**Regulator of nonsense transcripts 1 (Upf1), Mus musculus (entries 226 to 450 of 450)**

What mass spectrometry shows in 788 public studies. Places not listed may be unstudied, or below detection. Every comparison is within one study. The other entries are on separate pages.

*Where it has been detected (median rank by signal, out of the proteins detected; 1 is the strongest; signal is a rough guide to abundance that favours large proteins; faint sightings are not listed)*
• fetal liver HSPCs — rank 1200 of 3800 (1 study)
• bone marrow-derived dendritic cells — rank 1000 of 2900 (2 studies, 960 to 1100)
• mammary tumor cells — rank 1000 of 2800 (2 studies, 540 to 1500)
• colon — rank 1100 of 3300 (12 studies, middle half 880 to 1200)
• GT1-7 cells — rank 1200 of 3700 (1 study)
• tendon — rank 1000 of 3000 (2 studies, 980 to 1100)
• blood basophils — rank 1200 of 3700 (1 study)
• calvarial osteoblasts — rank 1400 of 4800 (1 study)
• muscle-tendon junction — rank 1100 of 3400 (1 study)
• dentate gyrus — rank 1200 of 3800 (2 studies, 980 to 1500)
• cerebral cortex — rank 1400 of 4800 (14 studies, middle half 740 to 1800)
• γδT17 cells — rank 1600 of 6100 (1 study)
• small intestine epithelium — rank 1300 of 4200 (2 studies, 1000 to 1600)
• mixed forebrain culture — rank 1200 of 3300 (1 study)
• pulmonary artery smooth muscle cells — rank 950 of 2200 (1 study)
• ileum (Mus musculus with Schistosoma mansoni) — rank 660 of 1100 (1 study)
• heart — rank 1300 of 4000 (28 studies, middle half 960 to 1600)
• MIN6 cells — rank 1500 of 5600 (2 studies, 570 to 2500)
• peritoneal macrophages — rank 1700 of 6800 (1 study)
• activated T cells — rank 980 of 2300 (1 study)
• nucleus pulposus — rank 1300 of 4300 (1 study)
• right ventricle — rank 1400 of 4800 (4 studies, 1100 to 2100)
• marginal zone B cells — rank 1500 of 4900 (1 study)
• splenic marginal zone B cells — rank 1500 of 4900 (1 study)
• cerebellum — rank 1400 of 4500 (10 studies, middle half 1300 to 1600)
• peritoneal mast cells — rank 1400 of 4700 (1 study)
• lens fiber cells — rank 1000 of 2300 (1 study)
• C2C12 myotubes — rank 1300 of 3700 (4 studies, 680 to 1700)
• peritoneal exudate cells — rank 1400 of 4700 (1 study)
• cerebral microvessels — rank 1000 of 2300 (1 study)
• frontal cortex — rank 1500 of 5400 (2 studies, 1400 to 1700)
• RIL-175 cells — rank 920 of 1900 (1 study)
• skin — rank 1100 of 2700 (3 studies, 600 to 1900)
• striatum — rank 1600 of 5400 (8 studies, middle half 1300 to 1700)
• left ventricle — rank 1400 of 4700 (6 studies, 1000 to 2300)
• aorta — rank 1400 of 4400 (3 studies, 880 to 2200)
• 2-cell embryo — rank 1000 of 2200 (1 study)
• primary hepatocytes — rank 1500 of 4900 (2 studies, 1200 to 1800)
• oocytes and preimplantation embryos — rank 1100 of 2600 (1 study)
• epididymal white adipose tissue — rank 1500 of 4800 (5 studies, 880 to 1900)
• sciatic nerve — rank 1600 of 5500 (6 studies, 680 to 2400)
• cortex — rank 1400 of 4200 (1 study)
• medial prefrontal cortex — rank 1100 of 2400 (1 study)
• aortic arch — rank 910 of 1700 (1 study)
• ear dermis — rank 990 of 2000 (1 study)
• hippocampus — rank 1500 of 4400 (37 studies, middle half 940 to 1800)
• reticulocytes — rank 1000 of 2000 (1 study)
• lacrimal gland — rank 870 of 1500 (1 study)
• 3T3-L1 adipocytes — rank 1200 of 3000 (1 study)
• cortico-hippocampal neurons — rank 1400 of 3800 (1 study)
• cortical GFP-negative cells — rank 1500 of 3900 (2 studies, 1200 to 1700)
• gonadal white adipocytes — rank 2000 of 7600 (1 study)
• brain endothelial cells — rank 1500 of 4300 (5 studies, 1300 to 2200)
• granulosa cells — rank 1300 of 3200 (1 study)
• primary neurons — rank 2300 of 9200 (1 study)
• skeletal muscle — rank 1500 of 3600 (11 studies, middle half 1200 to 1700)
• brainstem — rank 1700 of 5000 (2 studies, 1400 to 2000)
• Hoxb8-derived neutrophils — rank 1500 of 3900 (1 study)
• colonic mucus — rank 950 of 1500 (1 study)
• spinal cord — rank 1800 of 5300 (2 studies, 1500 to 2100)
• blood myeloid cells — rank 1900 of 6000 (1 study)
• forearm bone — rank 2000 of 6400 (1 study)
• olfactory bulb — rank 1500 of 3600 (3 studies, 760 to 1500)
• hypothalamus — rank 2000 of 6200 (6 studies, 1200 to 2300)
• corpus callosum — rank 1800 of 5100 (2 studies, 1200 to 2400)
• intestinal epithelial cells — rank 2200 of 7300 (1 study)
• cardiac endothelial cells — rank 1200 of 2100 (1 study)
• colon enterocytes — rank 1000 of 1500 (1 study)
• brown adipose tissue — rank 1800 of 4600 (9 studies, middle half 880 to 2000)
• femur — rank 2100 of 6200 (1 study)
• Purkinje cells — rank 1400 of 2600 (1 study)
• adipose tissue — rank 2200 of 6500 (1 study)
• Hoxb8-derived macrophages — rank 1900 of 5100 (2 studies, 1500 to 2300)
• calvaria — rank 1800 of 4600 (1 study)
• pelvis — rank 2100 of 6100 (1 study)
• cultured hippocampal neurons — rank 1800 of 4400 (1 study)
• splenic red pulp macrophages — rank 2200 of 6400 (1 study)
• subcutaneous adipose tissue — rank 2200 of 6200 (2 studies, 2000 to 2300)
• synovial fluid cells — rank 1600 of 3100 (1 study)
• soleus muscle — rank 2000 of 4800 (5 studies, 1700 to 2200)
• ventral tegmental area — rank 1600 of 3200 (1 study)
• liver-recruited macrophages — rank 2000 of 4600 (1 study)
• visceral adipose tissue — rank 2300 of 6300 (2 studies, 2000 to 2600)
• kidney abscess (Mus musculus with Staphylococcus aureus) — rank 1300 of 2100 (1 study)
• nucleus accumbens — rank 2200 of 5400 (1 study)
• gastrocnemius muscle — rank 1800 of 3800 (4 studies, 1500 to 2800)
• motor cortex — rank 1400 of 2100 (1 study)
• kidney (Mus musculus with Mouse kidney parvovirus) — rank 1400 of 2100 (1 study)
• saliva — rank 1600 of 2700 (1 study)
• triceps brachii muscle — rank 1400 of 2000 (1 study)
• quadriceps muscle — rank 1800 of 3100 (3 studies, 930 to 2400)
• tibialis anterior muscle — rank 1800 of 3000 (1 study)
• sperm — rank 2300 of 4600 (2 studies, 1400 to 3300)
• circle of Willis — rank 2300 of 4000 (1 study)
• mammary xenograft tumor (Homo sapiens with Mus musculus) — rank 5000 of 8300 (1 study)

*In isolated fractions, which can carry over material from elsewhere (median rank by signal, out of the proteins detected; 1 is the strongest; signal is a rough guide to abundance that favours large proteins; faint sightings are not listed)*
• testis, 80S ribosomes — rank 31 of 1400 (1 study)
• neocortex, polysomes — rank 70 of 2000 (1 study)
• brain endothelial cells, extracellular vesicles — rank 140 of 4900 (1 study)
• macrophages, ribosomes — rank 79 of 1400 (1 study)
• iKras PDAC cells, RNA-bound proteins (OOPS interface) — rank 170 of 2200 (1 study)
• J774 macrophages, light membranes — rank 240 of 3100 (1 study)
• embryonic fibroblasts, chromatin gradient fraction 5 — rank 120 of 570 (1 study)
• tail tendon, soluble fraction — rank 250 of 2600 (1 study)
• neocortex, 80S ribosomes — rank 260 of 2200 (1 study)
• embryonic stem cells, mitotic chromosomes — rank 300 of 3100 (1 study)
• frontal cortex, synaptosomes — rank 310 of 3000 (1 study)
• liver, extracellular matrix — rank 340 of 2800 (1 study)
• primary myoblasts, cytoplasm — rank 400 of 3800 (1 study)
• epiblast stem cells, chromatin — rank 430 of 4000 (1 study)
• retina photoreceptor segments, photoreceptor segments — rank 390 of 3000 (1 study)
• pancreas, soluble fraction — rank 460 of 4000 (1 study)
• embryonic stem cells, cytosol — rank 420 of 3300 (1 study)
• brain, nucleus — rank 420 of 3100 (1 study)
• SCLC cells, extracellular vesicles — rank 360 of 2300 (1 study)
• small intestine, extracellular vesicles — rank 240 of 900 (1 study)
• heart, membranes — rank 570 of 4900 (1 study)
• MH-S cells, extracellular vesicles — rank 550 of 4300 (1 study)
• brain, membranes — rank 550 of 4300 (2 studies, 510 to 590)
• TKE2 cells, extracellular vesicles — rank 290 of 1200 (1 study)
• liver, post-nuclear supernatant — rank 530 of 3800 (1 study)
• bone marrow, cytoplasm — rank 740 of 7300 (1 study)
• embryonic fibroblasts, membranes — rank 530 of 3700 (1 study)
• B16-F10 cells, protein aggregates — rank 330 of 1400 (1 study)
• pluripotent stem cells, chromatin — rank 670 of 5600 (1 study)
• spinal cord, insoluble fraction — rank 560 of 3800 (1 study)
• intestinal organoids, mitochondria — rank 470 of 2700 (1 study)
• C2C12 cells, cytoplasm — rank 770 of 6900 (1 study)
• Engelbreth-Holm-Swarm sarcoma, extracellular matrix — rank 380 of 1600 (1 study)
• retina, membranes — rank 600 of 4200 (1 study)
• gastrocnemius muscle, soluble fraction — rank 610 of 4300 (1 study)
• mesothelial cells, cytosol — rank 610 of 4200 (1 study)
• embryonic stem cells, nucleus — rank 720 of 5400 (2 studies, 510 to 920)
• embryonic fibroblasts, chromatin gradient fraction 4 — rank 420 of 1900 (1 study)
• placenta, extracellular vesicles — rank 350 of 1200 (1 study)
• embryonic stem cells, nuclear extract — rank 600 of 3200 (2 studies, 470 to 740)
• B16-F10 cells, extracellular vesicles — rank 420 of 1500 (1 study)
• heart left ventricle, soluble fraction — rank 660 of 3800 (1 study)
• cerebral cortex, synaptoneurosomes — rank 1000 of 8600 (1 study)
• small intestinal epithelial cells, cytosol — rank 760 of 4900 (1 study)
• mesothelial cells, membranes — rank 880 of 6000 (1 study)
• heart, decellularized extracellular matrix — rank 580 of 2600 (1 study)
• pachytene/diplotene/diakinesis spermatocytes, chromatin — rank 530 of 2000 (1 study)
• GT1-7 cells, light organelle pellet — rank 700 of 3500 (1 study)
• brain, pericentric heterochromatin — rank 640 of 2800 (1 study)
• stem cells, chromatin — rank 790 of 4300 (1 study)
• retina outer nuclear layer, outer nuclear layer — rank 680 of 3200 (1 study)
• liver, cytoplasm — rank 1000 of 6600 (1 study)
• astrocytes, culture medium — rank 730 of 3400 (1 study)
• GT1-7 cells, mitochondria — rank 770 of 3400 (1 study)
• early differentiated embryonic stem cells, chromatin — rank 900 of 4200 (1 study)
• T-cell blasts, T-cell immunological synaptosomes — rank 810 of 3300 (1 study)
• hippocampus, synaptosomes — rank 780 of 3100 (3 studies, 440 to 2300)
• iKras PDAC cells, OOPS organic phase — rank 760 of 2800 (1 study)
• C2C12 cells, nucleus — rank 1100 of 5800 (1 study)
• bone marrow, membranes — rank 1400 of 8500 (1 study)
• brain, extracellular vesicles — rank 920 of 3700 (1 study)
• cancer-associated fibroblasts, culture medium — rank 890 of 3400 (1 study)
• T-cell blasts, exosomes — rank 910 of 3500 (1 study)
• hepatic stellate cells, cytosol — rank 920 of 3100 (1 study)
• E0771 LM2 cells, plasma membrane — rank 970 of 3300 (1 study)
• lung, extracellular vesicles — rank 1000 of 3600 (1 study)
• small intestinal epithelial cells, membranes — rank 1400 of 6400 (1 study)
• cerebral cortex, cytosol — rank 1600 of 8200 (1 study)
• cortical neuron soma, soma — rank 1400 of 5800 (1 study)
• liver, nuclear extract — rank 1500 of 6500 (1 study)
• hippocampus, cytosol — rank 1700 of 7800 (1 study)
• inferior colliculus, synaptosome-enriched P2 fraction — rank 1400 of 4700 (1 study)
• striatum, synaptosomes — rank 1800 of 7800 (1 study)
• brain microvessels, microvascular fragments — rank 2200 of 9100 (1 study)
• lung, nuclear extract — rank 2000 of 7400 (1 study)

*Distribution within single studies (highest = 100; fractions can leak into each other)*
• 1-cell embryo 100, metaphase II oocytes 86, germinal vesicle oocytes 84, blastocyst 60, down to 4-cell embryo 4
• thymus 100, spleen 55, kidney 30, lung 26
• late 1-cell embryo 100, MII oocytes 93, late 2-cell embryo 22
• MII oocytes 100, late 1-cell embryo 85, blastocyst 54, morula 34, down to 4-cell embryo 25
• brain nucleus 100, brain pericentric heterochromatin 42, liver nucleus 26, liver pericentric heterochromatin 10
• tendon 100, muscle-tendon junction 74, skeletal muscle 45
• liver 100, kidney 65, brain 46
• bone marrow 100, spleen 93, liver 76, small intestine 70, down to subcutaneous white adipose tissue 46
• dorsal root ganglion 100, paw skin 92, dorsal spinal cord 77, sciatic nerve 25
• fractions of neural stem cells: cytosol 100, whole 67, nucleus 31
• fractions of 4T1 cells: large extracellular vesicles 100, blebbisomes 76, small extracellular vesicles 61, 2800 g pellet 55, down to motile vesicles 38

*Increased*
• primary B cells from mouse lymph nodes, activated in culture | LPS + IL-4 stimulation vs naive | 1.7-fold (n=3)
• primary B cells from mouse lymph nodes | activated vs naive | 1.8-fold (n=3)
• CD19+ B cells sorted from lymph nodes of adult C57BL/6 mice | LPS and IL-4 (24 h) vs naive | 2.3-fold (n=3)
• splenic CD23+ B cells from mice, purified and stimulated in vitro | TLR9 ligand added vs none, in Rock1 knockout B cells stimulated with anti-IgM and anti-CD40 | 1.3-fold (n=4)
• B cells purified from lymph nodes of adult C57BL/6 mice | anti-CD40 (40 h) vs naive | 1.7-fold (n=3)
• B cells purified from lymph nodes of adult C57BL/6 mice | anti-IgM (40 h) vs naive | 2-fold (n=3)
• B cells purified from lymph nodes of adult C57BL/6 mice | anti-IgM + anti-CD40 (40 h) vs naive | 2-fold (n=3)
• B cells purified from lymph nodes of adult C57BL/6 mice | anti-IgM + anti-CD40 + IL-4 (40 h) vs naive | 1.6-fold (n=3)
• CD8+ T cells from wild-type mice | CD3/CD28 stimulation for 48 h vs not stimulated, Foxk1 knockout | 1.6-fold (n=4)
• sorted Lin-Sca1+c-Kit+ hematopoietic stem and progenitor cells from E16.5 fetal liver of mice | Becn1 knockout vs wild type, E16.5 | 5.2-fold (n=3)
• mitochondria isolated from liver of adult C3H/HeJ mice | DEN-induced tumor vs nontumor tissue of DEN-treated mice | 2.4-fold (n=9)
• liver of LAP-tTA/tetO-MYC mice | MYC-driven hepatocellular carcinoma (MYC on) vs normal liver (MYC off) | 3-fold (n=9)
• mouse MBEC4 brain microvascular endothelial cells | low arginine vs normal arginine medium, both with DMSO | 1.5-fold (n=3)
• naive CD4+ T cells purified from spleens of mice | 24 h activation with anti-CD3/CD28 vs resting, young mice | 1.7-fold (n=3)
• mouse NIH/3T3 fibroblasts | cycloheximide vs control | 1.6-fold (n=4)
• sorted blood reticulocytes of mice | Ube2h conditional knockout vs wild type | 1.9-fold (n=3)
• sorted blood reticulocytes of mice | Ypel5 conditional knockout vs wild type | 1.5-fold (n=3)
• sorted blood reticulocytes of mice | Ube2h conditional knockout (Vav1-Cre) vs wild type | 1.8-fold (n=3)
• sorted blood reticulocytes of mice | Maea conditional knockout (Vav1-Cre) vs wild type | 2.1-fold (n=2)
• flow-sorted splenic CD4+ T cells from Plasmodium chabaudi-infected mice at day 6 of infection | activated (CD11a-positive) vs control (CD11a-negative) CD4+ T cells, in wild-type mice | 1.6-fold (n=3)
• flow-sorted splenic CD4+ T cells from Plasmodium chabaudi-infected mice at day 6 of infection | activated (CD11a-positive) vs control (CD11a-negative) CD4+ T cells, in P2rx7 knockout mice | 2.4-fold (n=3)

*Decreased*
• blastocysts from C57BL/6J female x PWK/PhJ male mice, cultured in vitro from 8-cell embryos vs full-grown oocytes of C57BL/6J female mice | blastocyst vs full-grown oocyte | 1.7-fold (n=2)
• EpCAM+ colonic epithelial cells sorted from distal colon of C57BL/6 mice | wild-type C. rodentium-attached cells (6 dpi) vs uninfected | 1.5-fold (n=3)
• EpCAM+ colonic epithelial cells sorted from distal colon of C57BL/6 mice | CRM12 C. rodentium-attached cells (6 dpi) vs uninfected | 1.6-fold (n=3)
• mouse E14Tg2a embryonic stem cells | serum/LIF steady state vs 2iL ground state | 1.8-fold (n=3)
• late 2-cell embryos of B6D2F1 mice vs late 1-cell embryos of B6D2F1 mice | late 2-cell embryos vs late 1-cell embryos | 4.6-fold (n=2)
• mouse oocytes and preimplantation embryos | late 2-cell embryo vs late 1-cell embryo | 3.3-fold (n=3)

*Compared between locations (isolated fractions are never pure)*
• extracellular vesicles from mouse 4T1 breast cancer cells | MoVes vs large EVs | 3-fold lower (n=3)
• Mus musculus | kidney vs brain | 1.4-fold higher (n=2)
• Mus musculus nuclear extract | kidney vs liver, ZT4 | 2.2-fold lower (n=3)
• Mus musculus nuclear extract | kidney vs liver, ZT7 | 1.7-fold lower (n=3)
• Mus musculus | liver vs brain | 2.1-fold higher (n=2)
• Mus musculus nuclear extract | lung vs liver, ZT7 | 1.7-fold lower (n=3)
• mouse neural stem cells | nucleus vs whole cell input | 2.1-fold lower (n=4)
• mouse neural stem cells | nucleus vs cytosol | 3.1-fold lower (n=4)
• Mus musculus | outer nuclear layer vs photoreceptor segments, in control mice | 2.2-fold lower (n=6)
• Mus musculus T-cell blasts | TIS vs parental cell lysate | 2.6-fold lower (n=3)
• Mus musculus T-cell blasts | exosomes vs parental cell lysate | 1.9-fold lower (n=3)
• Mus musculus | thymus vs spleen | 1.6-fold higher (n=3)

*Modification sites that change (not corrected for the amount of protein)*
• S1102 phosphorylation (Q9EPU0): ULK1/ULK2 double knockout mouse embryonic fibroblasts | HBSS starvation (1 h) vs fed DMEM, in ULK1-re-expressing cells | 1.7-fold lower (n=5)
• S1102 phosphorylation (Q9EPU0): cultured hippocampal neurons from mouse embryos (DIV21) | high KCl (56 mM, 5 min) vs low KCl (5.6 mM, 5 min) | 1.4-fold lower (n=4)
• S1102 phosphorylation (Q9EPU0): quiescent primary lung fibroblasts from mice, grown to confluence in culture | 450 mOsm/l medium vs 350 mOsm/l control, both at 37 °C | 1.4-fold higher (n=2)
• S1102 phosphorylation (Q9EPU0): mouse NIH3T3 cell clones stably expressing human Erk1 | day 3 vs day 1 after plating, Erk1 R84H | 1.8-fold lower (n=3)
• S1105 phosphorylation (Q9EPU0): mouse Ba/F3 pro-B cells expressing JAK2 V617F | Ybx1 shRNA knockdown vs non-targeting shRNA | 1.6-fold higher (n=4)